# phoB (Phosphate regulon transcriptional regulatory protein PhoB), Escherichia coli [P0AFJ5]

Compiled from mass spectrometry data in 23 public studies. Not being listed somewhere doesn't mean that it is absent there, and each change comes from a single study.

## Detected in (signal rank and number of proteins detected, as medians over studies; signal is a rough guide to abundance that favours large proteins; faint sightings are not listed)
cultured cells [#1300 of 2200 (18 studies, middle half 1200 to 1500)]
biofilm [#1400 of 2400 (1 study)]
cultured cells (Escherichia coli with Escherichia phage hildybeyeler) [#1400 of 2400 (1 study)]
cultured cells (Escherichia coli with Escherichia virus T7) [#1700 of 2700 (1 study)]

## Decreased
hfq deletion vs wild type [Escherichia coli K-12 MG1655 cells grown in Gutnick minimal medium and nitrogen-starved for 24 h]: 1.4x (n=3)

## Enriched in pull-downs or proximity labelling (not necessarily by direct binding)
RpoB-SPA pull-down vs untagged K12 mock pull-down [anti-FLAG pull-downs from Escherichia coli K12 lysate with TEV elution]: 20x (n=3, technical repeats)